**Polar metabolites in human plasma from an autism-enriched-risk pregnancy cohort (HILIC, positive mode)**

Plasma was collected into EDTA tubes from participants in a prospective cohort of families at raised likelihood of having a child with autism, at enrollment and during each trimester of pregnancy. The cohort was set up to look for internal markers of drug, food and microbial exposures that might relate to neurodevelopmental outcomes. Small polar molecules were extracted with acetonitrile and measured by hydrophilic-interaction chromatography with mass spectrometry in positive ion mode.

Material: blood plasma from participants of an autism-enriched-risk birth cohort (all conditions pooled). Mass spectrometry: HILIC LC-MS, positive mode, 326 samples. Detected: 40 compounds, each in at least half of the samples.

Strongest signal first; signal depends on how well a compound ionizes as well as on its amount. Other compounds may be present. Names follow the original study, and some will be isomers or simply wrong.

name,detected in
Glutamine,325/326
Betaine,326/326
Carnitine,326/326
Lysine,326/326
Arginine,325/326
Serine,309/326
CAR 2:0,326/326
Glutamic acid,322/326
Citrulline,326/326
Cystine,324/326
Urocanic acid,280/326
Guanidoacetic acid,326/326
Indole,326/326
"N6,N6,N6-Trimethyllysine",324/326
N-Acetylputrescine,274/326
N-Acetyllysine,325/326
5-Hydroxytryptophan,293/326
Aminoadipic acid,322/326
Linoleic acid,325/326
gamma-Linolenic acid,325/326
5-Aminolevulinic acid,325/326
Glucosamine,325/326
Phosphoethanolamine,322/326
Pyridoxamine,310/326
Glycocholic acid,247/326
5-Hydroxylysine,324/326
Salsolinol,258/326
N-Acetylneuraminic acid,322/326
Pyridoxal,305/326
dGMP,274/326
Acetylglycine,325/326
N-Acetylleucine,323/326
N-Acetylaspartic acid,305/326
Carnosine,191/326
Phosphocreatine,273/326
12-Hydroxydodecanoic acid,321/326
N-Acetylglutamic acid,280/326
Cystathionine,263/326
Spermidine,317/326
Cysteinesulfinic acid,197/326

Amino acids and their relatives lead the list, including glutamine, lysine, arginine, serine, glutamate and citrulline, along with betaine, carnitine and acetylcarnitine (CAR 2:0). Signal intensity depends strongly on how well each compound ionizes, so the order only loosely reflects true concentrations.